# PF3D7_1458800 – DNA-directed RNA polymerase III subunit RPC5, putative in Plasmodium falciparum

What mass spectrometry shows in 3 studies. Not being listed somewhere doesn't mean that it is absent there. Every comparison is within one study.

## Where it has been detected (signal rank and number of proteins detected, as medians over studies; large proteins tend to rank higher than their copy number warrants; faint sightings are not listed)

- asexual blood stage (Plasmodium falciparum with Homo sapiens)	no. 2700 of 5900 (1 study)
- cultured cells	no. 2400 of 3800 (2 studies, 2300 to 2500)
- gametocytes	no. 2800 of 4300 (1 study)